**Danio rerio ctsk (Cathepsin K) [Q568D6]**

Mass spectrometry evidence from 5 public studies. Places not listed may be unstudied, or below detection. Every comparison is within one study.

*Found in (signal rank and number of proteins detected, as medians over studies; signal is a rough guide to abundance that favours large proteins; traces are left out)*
  gastrointestinal tract  rank 260 of 1700 (1 study)
  larval trunk  rank 2100 of 5700 (1 study)
  PAC2 cells  rank 2400 of 6400 (1 study)
  liver  rank 3500 of 5200 (1 study)

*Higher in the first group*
  bbs1 knockout vs wild type — whole eyes of adult zebrafish — 6× (n=4)
  day 14 (stationary phase) vs day 8 (exponential phase) — zebrafish PAC2 embryonic cell line cultured cells — 1.5× (n=4)